# Oryza sativa OsJ_26511 – Uncharacterized protein

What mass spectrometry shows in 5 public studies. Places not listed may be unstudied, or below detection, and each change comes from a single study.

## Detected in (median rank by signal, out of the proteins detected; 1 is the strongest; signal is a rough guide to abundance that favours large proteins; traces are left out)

* seed — #120 of 6000 (1 study)
* leaf — #870 of 7800 (3 studies, 320 to 6500)
* cultured cells — #480 of 1900 (1 study)

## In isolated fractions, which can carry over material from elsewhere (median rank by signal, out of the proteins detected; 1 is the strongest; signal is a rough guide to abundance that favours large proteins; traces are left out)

* mature grain, starch granules — #180 of 1200 (1 study)

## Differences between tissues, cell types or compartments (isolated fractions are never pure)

* seed vs leaf [Oryza sativa]: 11x higher (n=3)